Title: Ptrh2 peptidyl-tRNA hydrolase in Rattus norvegicus

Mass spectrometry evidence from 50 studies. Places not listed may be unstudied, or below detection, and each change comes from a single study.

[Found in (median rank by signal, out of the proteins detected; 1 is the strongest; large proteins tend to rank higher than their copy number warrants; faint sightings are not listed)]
- atrial cardiomyocytes — #650 of 4400 (1 study)
- INS-1 cells — #900 of 5000 (1 study)
- INS-1E cells — #1000 of 6300 (2 studies, 770 to 1300)
- NR8383 cells — #1200 of 6000 (1 study)
- cultured neuronal cells — #1300 of 6300 (1 study)
- blood — #650 of 1400 (1 study)
- cardiac fibroblasts — #930 of 2800 (1 study)
- RCS cells — #1200 of 3400 (1 study)
- thymus — #1600 of 3800 (1 study)
- astrocytes — #1500 of 3700 (1 study)
- right ventricle — #1900 of 5300 (1 study)
- cortical neurons — #1500 of 3300 (2 studies, 980 to 2100)
- hippocampus — #2400 of 8000 (3 studies, 1300 to 3500)
- cardiomyocyte-neuron co-culture — #1300 of 2500 (1 study)
- R28 cells — #1800 of 4200 (1 study)
- bone marrow mesenchymal stromal cells — #2300 of 7300 (1 study)
- spinal cord — #2300 of 6700 (2 studies, 1600 to 2900)
- submandibular gland — #2000 of 4700 (1 study)
- left ventricle — #2100 of 5400 (1 study)
- cochlea — #1300 of 2000 (1 study)
- right atrium — #2300 of 5700 (1 study)
- left atrium — #2300 of 5600 (1 study)
- kidney tubules — #2400 of 5900 (1 study)
- lung — #2800 of 7600 (2 studies, 2400 to 3200)
- ovary — #1600 of 2400 (1 study)
- PC12 cells — #1900 of 3600 (1 study)
- glomerulus — #2600 of 6200 (1 study)
- kidney — #2700 of 6500 (2 studies, 2200 to 3100)
- oligodendrocyte precursor cells — #2000 of 3400 (1 study)
- heart left ventricle — #1900 of 3100 (2 studies, 1600 to 2200)
- testis — #2300 of 4400 (2 studies, 2100 to 2500)
- skeletal muscle — #2100 of 3400 (1 study)
- liver — #2200 of 3700 (3 studies, 1800 to 2400)
- heart — #2500 of 4600 (3 studies, 2300 to 2700)
- cardiomyocytes — #2400 of 4000 (3 studies, 870 to 2600)
- heart primordium — #3300 of 7200 (1 study)
- primitive heart tube — #3400 of 7100 (1 study)
- Sertoli cells — #2800 of 4400 (1 study)
- neurointermediate lobe of pituitary — #3700 of 7400 (2 studies, 3400 to 4000)
- frontal cortex — #4400 of 6700 (1 study)

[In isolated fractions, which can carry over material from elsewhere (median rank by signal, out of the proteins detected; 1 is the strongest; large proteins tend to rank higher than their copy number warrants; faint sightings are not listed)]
- INS-1E cells, membranes — #370 of 9300 (1 study)
- L6 myoblasts, membranes — #880 of 6200 (1 study)
- INS-1E cells, nucleus — #1500 of 9300 (1 study)

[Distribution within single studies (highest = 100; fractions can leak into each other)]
- fractions of INS-1E cells: membranes 100, whole 47, nucleus 29, cytoplasm 1

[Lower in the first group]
- membrane-enriched fraction of rat L6 myoblast cell line differentiated into myotubes | 3 days of differentiation vs undifferentiated myoblasts | 1.4x (n=3)
- membrane-enriched fraction of rat L6 myoblast cell line differentiated into myotubes | 7-day myotubes vs undifferentiated myoblasts | 1.3x (n=3)
- neonatal rat ventricular myocytes in culture | Tbx18 transduction vs GFP transduction | 1.4x (n=5)

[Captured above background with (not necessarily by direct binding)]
- streptavidin pull-downs of pacSph-labelled sphingolipid-protein complexes from Sgpl1-knockout rat Ins1E cells | UV crosslinking vs no UV, after pacSph labelling | 3.1x (n=4, technical repeats)

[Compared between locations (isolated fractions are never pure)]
- Rattus norvegicus INS-1E cells | cytoplasm vs total lysate | 95x lower (n=3)
- Rattus norvegicus INS-1E cells | membrane fraction vs total lysate | 1.8x higher (n=3)
- Rattus norvegicus INS-1E cells | nucleus vs total lysate | 1.7x lower (n=3)